2'-5'-oligoadenylate synthase-like protein 1 (Oasl), Rattus norvegicus

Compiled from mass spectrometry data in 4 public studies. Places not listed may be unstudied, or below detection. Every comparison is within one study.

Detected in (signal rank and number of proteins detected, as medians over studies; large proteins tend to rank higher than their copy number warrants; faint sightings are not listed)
- NR8383 cells | rank 1400 of 3600 (2 studies, 680 to 2200)

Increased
- 5 µg/ml Poly(I:C) vs untreated — rat NR8383 alveolar macrophage cells — 22x (n=3)
- 10 µg/ml Poly(I:C) vs untreated — rat NR8383 alveolar macrophage cells — 23x (n=3)
- 15 µg/ml Poly(I:C) vs untreated — rat NR8383 alveolar macrophage cells — 22x (n=3)
- Poly(I:C) vs DMSO — rat NR8383 alveolar macrophage cells — 13x (n=3)

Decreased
- angiotumoroid (tumor cells plus microvascular fragments) vs microvascular fragment spheroid — angiotumoroids of primary rat breast tumor cells co-cultured with adipose-derived microvascular fragments in low-attachment culture vs spheroids of rat adipose-derived microvascular fragments grown in low-attachment culture — 1.7x (n=4)
- bile acid diet (1% w/w, 10 days) vs control diet — colonic epithelial cells isolated from male Wistar Munich rats — 1.3x (n=5)